MTAP (S-methyl-5'-thioadenosine phosphorylase) in Cricetulus griseus

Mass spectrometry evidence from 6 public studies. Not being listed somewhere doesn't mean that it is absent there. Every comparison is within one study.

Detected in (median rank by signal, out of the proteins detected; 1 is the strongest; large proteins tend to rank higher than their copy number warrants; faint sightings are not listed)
  CHO-K1 cells: #200 of 3700 (4 studies, 94 to 210)
  CHO-K1GS cells: #1100 of 4700 (1 study)

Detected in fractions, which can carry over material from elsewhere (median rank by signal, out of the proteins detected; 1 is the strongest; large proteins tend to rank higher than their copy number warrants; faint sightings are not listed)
  CHO cells, culture medium: #260 of 1400 (1 study)
  CHO cells, subcellular fractions pooled: #590 of 4600 (1 study)

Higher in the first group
  stationary phase (168 h) vs exponential growth phase (96 h), in non-antibody-producing CHO-K1GS cells grown in shake-flask culture: 1.5× (n=4)